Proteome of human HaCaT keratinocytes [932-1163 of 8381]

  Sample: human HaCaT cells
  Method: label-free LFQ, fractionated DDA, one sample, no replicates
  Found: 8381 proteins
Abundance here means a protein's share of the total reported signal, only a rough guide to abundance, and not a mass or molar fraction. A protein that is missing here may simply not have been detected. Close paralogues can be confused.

gene_name,accession,description,share (%)
ASNS,P08243,Asparagine synthetase [glutamine-hydrolyzing],0.021
TUBB3,Q13509,Tubulin beta-3 chain,0.021
GLS,O94925,"Glutaminase kidney isoform, mitochondrial",0.021
MYO18A,Q92614,Unconventional myosin-XVIIIa,0.021
RPL35,P42766,Large ribosomal subunit protein uL29,0.021
PITRM1,Q5JRX3,"Presequence protease, mitochondrial",0.021
MT-CO2,P00403,Cytochrome c oxidase subunit 2,0.021
PSMB4,P28070,Proteasome subunit beta type-4,0.021
RECQL,P46063,ATP-dependent DNA helicase Q1,0.021
A0A1W2PNV4,A0A1W2PNV4,Actin-related protein 2/3 complex subunit 1A,0.02
SUN1,O94901,SUN domain-containing protein 1,0.02
ALDOC,P09972,Fructose-bisphosphate aldolase C,0.02
PTMA,P06454,Prothymosin alpha,0.02
DDT/DDTL,P30046,D-dopachrome decarboxylase,0.02
RAD50,Q92878,DNA repair protein RAD50,0.02
VASP,P50552,Vasodilator-stimulated phosphoprotein,0.02
RBM3,P98179,RNA-binding protein 3,0.02
CCDC6,Q16204,Coiled-coil domain-containing protein 6,0.02
YBX3,P16989,Y-box-binding protein 3,0.02
CAPZA2,P47755,F-actin-capping protein subunit alpha-2,0.02
EWSR1,Q01844,RNA-binding protein EWS,0.02
NIT2,Q9NQR4,Omega-amidase NIT2,0.02
TFRC,P02786,Transferrin receptor protein 1,0.02
SAR1A,Q9NR31,Small COPII coat GTPase SAR1A,0.02
APRT,P07741,Adenine phosphoribosyltransferase,0.02
UACA,Q9BZF9,Uveal autoantigen with coiled-coil domains and ankyrin repeats,0.02
DTYMK,P23919,Thymidylate kinase,0.02
SLK,Q9H2G2,STE20-like serine/threonine-protein kinase,0.02
ALDH9A1,P49189,4-trimethylaminobutyraldehyde dehydrogenase,0.02
SPTLC1,O15269,Serine palmitoyltransferase 1,0.02
PMPCA,Q10713,Mitochondrial-processing peptidase subunit alpha,0.02
GRB2,P62993,Growth factor receptor-bound protein 2,0.02
APMAP,Q9HDC9,Adipocyte plasma membrane-associated protein,0.02
UQCRFS1/UQCRFS1P1,P47985,"Cytochrome b-c1 complex subunit Rieske, mitochondrial",0.02
SON,P18583,Protein SON,0.02
VAPB,O95292,Vesicle-associated membrane protein-associated protein B/C,0.02
SLC25A1,P53007,"Tricarboxylate transport protein, mitochondrial",0.02
LPCAT2,Q7L5N7,Lysophosphatidylcholine acyltransferase 2,0.02
NUDT21,O43809,Cleavage and polyadenylation specificity factor subunit 5,0.02
PGLS,O95336,6-phosphogluconolactonase,0.02
NT5DC1,Q5TFE4,5'-nucleotidase domain-containing protein 1,0.02
A0A140VKE1,A0A140VKE1,UTP--glucose-1-phosphate uridylyltransferase,0.02
PACSIN2,Q9UNF0,Protein kinase C and casein kinase substrate in neurons protein 2,0.02
TP53BP1,Q12888,TP53-binding protein 1,0.02
SUB1,P53999,Activated RNA polymerase II transcriptional coactivator p15,0.02
GAPVD1,Q14C86,GTPase-activating protein and VPS9 domain-containing protein 1,0.019
TSN,Q15631,Translin,0.019
RPS24,P62847,Small ribosomal subunit protein eS24,0.019
POLR2A,P24928,DNA-directed RNA polymerase II subunit RPB1,0.019
TMX1,Q9H3N1,Thioredoxin-related transmembrane protein 1,0.019
EEA1,Q15075,Early endosome antigen 1,0.019
PDHA1,P08559,"Pyruvate dehydrogenase E1 component subunit alpha, somatic form, mitochondrial",0.019
UNC45A,Q9H3U1,Protein unc-45 homolog A,0.019
XPO5,Q9HAV4,Exportin-5,0.019
RBM12,Q9NTZ6,RNA-binding protein 12,0.019
COL17A1,Q9UMD9,Collagen alpha-1(XVII) chain,0.019
ABCF2,Q9UG63,ATP-binding cassette sub-family F member 2,0.019
SNRPA1,P09661,U2 small nuclear ribonucleoprotein A',0.019
IL18,Q14116,Interleukin-18,0.019
METAP2,P50579,Methionine aminopeptidase 2,0.019
ITPA,Q9BY32,Inosine triphosphate pyrophosphatase,0.019
TRMT10C,Q7L0Y3,tRNA methyltransferase 10 homolog C,0.019
UBQLN1,Q9UMX0,Ubiquilin-1,0.019
PXN,P49023,Paxillin,0.019
GFPT1,Q06210,Glutamine--fructose-6-phosphate aminotransferase [isomerizing] 1,0.019
TUBG1,P23258,Tubulin gamma-1 chain,0.019
FBP1,P09467,"Fructose-1,6-bisphosphatase 1",0.019
JPT2,Q9H910,Jupiter microtubule associated homolog 2,0.019
DNAJB11,Q9UBS4,DnaJ homolog subfamily B member 11,0.019
PLCB3,Q01970,"1-phosphatidylinositol 4,5-bisphosphate phosphodiesterase beta-3",0.019
PDLIM7,Q9NR12,PDZ and LIM domain protein 7,0.019
ATP5PB,P24539,"ATP synthase peripheral stalk subunit b, mitochondrial",0.019
PML,P29590,Protein PML,0.019
SLIRP,Q9GZT3,"SRA stem-loop-interacting RNA-binding protein, mitochondrial",0.019
MYG1,Q9HB07,MYG1 exonuclease,0.019
EIF3K,Q9UBQ5,Eukaryotic translation initiation factor 3 subunit K,0.018
GSR,P00390,"Glutathione reductase, mitochondrial",0.018
DDX42,Q86XP3,ATP-dependent RNA helicase DDX42,0.018
PSMD4,Q5VWC4,26S proteasome non-ATPase regulatory subunit 4,0.018
BAZ1B,Q9UIG0,Tyrosine-protein kinase BAZ1B,0.018
UBAP2L,Q14157,Ubiquitin-associated protein 2-like,0.018
RAB5C,P51148,Ras-related protein Rab-5C,0.018
GIPC1,O14908,PDZ domain-containing protein GIPC1,0.018
SSBP1,Q04837,"Single-stranded DNA-binding protein, mitochondrial",0.018
BAG6,P46379,Large proline-rich protein BAG6,0.018
SUMO2,P61956,Small ubiquitin-related modifier 2,0.018
SLC25A13,Q9UJS0,"Electrogenic aspartate/glutamate antiporter SLC25A13, mitochondrial",0.018
TOMM34,Q15785,Mitochondrial import receptor subunit TOM34,0.018
CMPK1,P30085,UMP-CMP kinase,0.018
PPP6R3,Q5H9R7,Serine/threonine-protein phosphatase 6 regulatory subunit 3,0.018
ACACA,Q13085,Acetyl-CoA carboxylase 1,0.018
AGPS,O00116,"Alkyldihydroxyacetonephosphate synthase, peroxisomal",0.018
TAF15,Q92804,TATA-binding protein-associated factor 2N,0.018
UBA6,A0AVT1,Ubiquitin-like modifier-activating enzyme 6,0.018
HP1BP3,Q5SSJ5,Heterochromatin protein 1-binding protein 3,0.018
SNRNP40,Q96DI7,U5 small nuclear ribonucleoprotein 40 kDa protein,0.018
PSMA2,P25787,Proteasome subunit alpha type-2,0.018
EBNA1BP2,Q99848,Probable rRNA-processing protein EBP2,0.018
MSH6,P52701,DNA mismatch repair protein Msh6,0.018
GSS,P48637,Glutathione synthetase,0.018
VDAC3,Q9Y277,Non-selective voltage-gated ion channel VDAC3,0.018
IDE,P14735,Insulin-degrading enzyme,0.018
EIF3M,Q7L2H7,Eukaryotic translation initiation factor 3 subunit M,0.018
MPRIP,H0Y2S9,Myosin phosphatase Rho interacting protein,0.018
SWAP70,Q9UH65,Switch-associated protein 70,0.018
TWF1,Q12792,Twinfilin-1,0.018
AP1G1,O43747,AP-1 complex subunit gamma-1,0.018
ECI1,P42126,"Enoyl-CoA delta isomerase 1, mitochondrial",0.018
PNPT1,Q8TCS8,"Polyribonucleotide nucleotidyltransferase 1, mitochondrial",0.018
ANLN,Q9NQW6,Anillin,0.018
SMS,P52788,Spermine synthase,0.018
ME2,P23368,"NAD-dependent malic enzyme, mitochondrial",0.018
PGRMC1,O00264,Membrane-associated progesterone receptor component 1,0.018
GNAI2,P04899,Guanine nucleotide-binding protein G(i) subunit alpha-2,0.018
ASCC3,Q8N3C0,Activating signal cointegrator 1 complex subunit 3,0.018
COPE,O14579,Coatomer subunit epsilon,0.018
BAIAP2,I3L4C2,BAR/IMD domain-containing adapter protein 2,0.018
DDX56,Q9NY93,Probable ATP-dependent RNA helicase DDX56,0.018
DLAT,P10515,"Dihydrolipoyllysine-residue acetyltransferase component of pyruvate dehydrogenase complex, mitochondrial",0.018
GOLGB1,Q14789,Golgin subfamily B member 1,0.017
SRSF9,Q13242,Serine/arginine-rich splicing factor 9,0.017
NUP133,Q8WUM0,Nuclear pore complex protein Nup133,0.017
PPP1R12A,O14974,Protein phosphatase 1 regulatory subunit 12A,0.017
CISD1,Q9NZ45,CDGSH iron-sulfur domain-containing protein 1,0.017
MCTS1,Q9ULC4,Malignant T-cell-amplified sequence 1,0.017
ALDH3A2,P51648,Aldehyde dehydrogenase family 3 member A2,0.017
CYRIB,Q9NUQ9,CYFIP-related Rac1 interactor B,0.017
TBRG4,Q969Z0,FAST kinase domain-containing protein 4,0.017
FABP5,Q01469,Fatty acid-binding protein 5,0.017
S100A13,Q99584,Protein S100-A13,0.017
ACAD9,Q9H845,"Complex I assembly factor ACAD9, mitochondrial",0.017
SART1,O43290,U4/U6.U5 tri-snRNP-associated protein 1,0.017
CCDC47,Q96A33,PAT complex subunit CCDC47,0.017
NNT,Q13423,"NAD(P) transhydrogenase, mitochondrial",0.017
U2SURP,O15042,U2 snRNP-associated SURP motif-containing protein,0.017
HSDL2,Q6YN16,Hydroxysteroid dehydrogenase-like protein 2,0.017
SF3B5,Q9BWJ5,Splicing factor 3B subunit 5,0.017
TXLNA,P40222,Alpha-taxilin,0.017
GTF2F2,P13984,General transcription factor IIF subunit 2,0.017
HMGB2,P26583,High mobility group protein B2,0.017
THOP1,P52888,Thimet oligopeptidase,0.017
PPP1CB,P62140,Serine/threonine-protein phosphatase PP1-beta catalytic subunit,0.017
BLVRA,P53004,Biliverdin reductase A,0.017
SFXN3,Q9BWM7,Sideroflexin-3,0.017
NDUFA9,Q16795,"NADH dehydrogenase [ubiquinone] 1 alpha subcomplex subunit 9, mitochondrial",0.017
RAB2A,P61019,Ras-related protein Rab-2A,0.017
GPRC5A,Q8NFJ5,Retinoic acid-induced protein 3,0.017
CROCC,Q5TZA2,Rootletin,0.017
CNN3,Q15417,Calponin-3,0.017
DYNC1I2,Q13409,Cytoplasmic dynein 1 intermediate chain 2,0.017
PELP1,Q8IZL8,"Proline-, glutamic acid- and leucine-rich protein 1",0.017
PPP2R2A,P63151,Serine/threonine-protein phosphatase 2A 55 kDa regulatory subunit B alpha isoform,0.017
BICD2,Q8TD16,Protein bicaudal D homolog 2,0.017
DNAJC9,Q8WXX5,DnaJ homolog subfamily C member 9,0.017
EDC4,Q6P2E9,Enhancer of mRNA-decapping protein 4,0.017
TBC1D2,Q9BYX2,TBC1 domain family member 2A,0.017
MAT2B,Q9NZL9,Methionine adenosyltransferase 2 subunit beta,0.017
MCMBP,Q9BTE3,Mini-chromosome maintenance complex-binding protein,0.017
SRM,P19623,Spermidine synthase,0.017
FTSJ3,Q8IY81,pre-rRNA 2'-O-ribose RNA methyltransferase FTSJ3,0.017
RAB6A,P20340,Ras-related protein Rab-6A,0.017
CYCS,P99999,Cytochrome c,0.017
REEP5,Q00765,Receptor expression-enhancing protein 5,0.017
DKFZp686P17171,Q63HR1,Uncharacterized protein DKFZp686P17171,0.017
ARF4,P18085,ADP-ribosylation factor 4,0.016
SFXN1,Q9H9B4,Sideroflexin-1,0.016
STAT1,P42224,Signal transducer and activator of transcription 1-alpha/beta,0.016
KIF11,P52732,Kinesin-like protein KIF11,0.016
SF1,Q15637,Splicing factor 1,0.016
PLOD3,O60568,Multifunctional procollagen lysine hydroxylase and glycosyltransferase LH3,0.016
RPL36AL,Q969Q0,Ribosomal protein eL42-like,0.016
MTHFD1L,Q6UB35,"Monofunctional C1-tetrahydrofolate synthase, mitochondrial",0.016
NCKAP1,Q9Y2A7,Nck-associated protein 1,0.016
SRP68,Q9UHB9,Signal recognition particle subunit SRP68,0.016
SPAG9,O60271,C-Jun-amino-terminal kinase-interacting protein 4,0.016
GET3,O43681,ATPase GET3,0.016
ATXN10,Q9UBB4,Ataxin-10,0.016
SAMD9,Q5K651,Sterile alpha motif domain-containing protein 9,0.016
UTP20,O75691,Small subunit processome component 20 homolog,0.016
TXNDC5,Q86UY0,Thioredoxin domain-containing protein 5,0.016
APEH,P13798,Acylamino-acid-releasing enzyme,0.016
POLR2B,P30876,DNA-directed RNA polymerase II subunit RPB2,0.016
SH3GL1,Q99961,Endophilin-A2,0.016
PIR,O00625,Pirin,0.016
PYCARD,Q9ULZ3,Apoptosis-associated speck-like protein containing a CARD,0.016
PPP1R13L,Q8WUF5,RelA-associated inhibitor,0.016
CIP29,Q567R9,CIP29 protein,0.016
SEC61A1,P61619,Protein transport protein Sec61 subunit alpha isoform 1,0.016
ITPR3,Q14573,"Inositol 1,4,5-trisphosphate-gated calcium channel ITPR3",0.016
DDX19A,Q9NUU7,ATP-dependent RNA helicase DDX19A,0.016
COPS2,P61201,COP9 signalosome complex subunit 2,0.016
UQCRB,P14927,Cytochrome b-c1 complex subunit 7,0.016
TUBB2B,Q9BVA1,Tubulin beta-2B chain,0.016
SNRPG/SNRPGP15,P62308,Small nuclear ribonucleoprotein G,0.016
DARS2,Q6PI48,"Aspartate--tRNA ligase, mitochondrial",0.016
USO1,O60763,General vesicular transport factor p115,0.016
STIM1,Q13586,Stromal interaction molecule 1,0.016
PDCD10,Q9BUL8,Programmed cell death protein 10,0.016
NDUFS2,O75306,"NADH dehydrogenase [ubiquinone] iron-sulfur protein 2, mitochondrial",0.016
SUCLA2,B7ZAF6,Succinyl-CoA ligase subunit beta,0.016
PSMD12,O00232,26S proteasome non-ATPase regulatory subunit 12,0.016
DDX24,Q9GZR7,ATP-dependent RNA helicase DDX24,0.016
IGF2BP2,Q9Y6M1,Insulin-like growth factor 2 mRNA-binding protein 2,0.016
MDN1,Q9NU22,Midasin,0.016
PGAM5,Q96HS1,"Serine/threonine-protein phosphatase PGAM5, mitochondrial",0.016
GFM1,E5KND7,"Elongation factor G, mitochondrial",0.016
LONP1,K7EKE6,"Lon protease homolog, mitochondrial",0.016
CBX5,P45973,Chromobox protein homolog 5,0.016
SLTM,Q9NWH9,SAFB-like transcription modulator,0.016
DSG3,P32926,Desmoglein-3,0.016
PAFAH1B3,Q15102,Platelet-activating factor acetylhydrolase IB subunit alpha1,0.016
CRYZ,Q08257,Quinone oxidoreductase,0.016
MTAP,Q13126,S-methyl-5'-thioadenosine phosphorylase,0.016
ELP1,O95163,Elongator complex protein 1,0.016
SEC24C,P53992,Protein transport protein Sec24C,0.016
BOP1,Q14137,Ribosome biogenesis protein BOP1,0.016
IGF2BP3,O00425,Insulin-like growth factor 2 mRNA-binding protein 3,0.016
TMEM109,Q9BVC6,Voltage-gated monoatomic cation channel TMEM109,0.016
CD9,P21926,CD9 antigen,0.015
EEF1A2,Q05639,Elongation factor 1-alpha 2,0.015
FTH1,P02794,Ferritin heavy chain,0.015
RRS1,Q15050,Ribosome biogenesis regulatory protein homolog,0.015
ARPC5,O15511,Actin-related protein 2/3 complex subunit 5,0.015
UBE2M,P61081,NEDD8-conjugating enzyme Ubc12,0.015
PRPF40A,O75400,Pre-mRNA-processing factor 40 homolog A,0.015
SF3A2,Q15428,Splicing factor 3A subunit 2,0.015
SCRN1,Q12765,Secernin-1,0.015
HNRNPUL1,Q9BUJ2,Heterogeneous nuclear ribonucleoprotein U-like protein 1,0.015
G3BP2,Q9UN86,Ras GTPase-activating protein-binding protein 2,0.015
NAA50,Q9GZZ1,N-alpha-acetyltransferase 50,0.015
DIS3,Q9Y2L1,Exosome complex exonuclease RRP44,0.015
SNX1,Q13596,Sorting nexin-1,0.015